== Bos taurus TMTC3 – Protein O-mannosyl-transferase TMTC3 ==

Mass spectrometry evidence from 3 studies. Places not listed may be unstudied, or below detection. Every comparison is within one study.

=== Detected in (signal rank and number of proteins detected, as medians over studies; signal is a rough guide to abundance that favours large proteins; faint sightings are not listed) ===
• myoblasts  rank 1800 of 4800 (1 study)
• anterior pituitary  rank 2200 of 3800 (1 study)
• granulosa cells  rank 2600 of 4100 (1 study)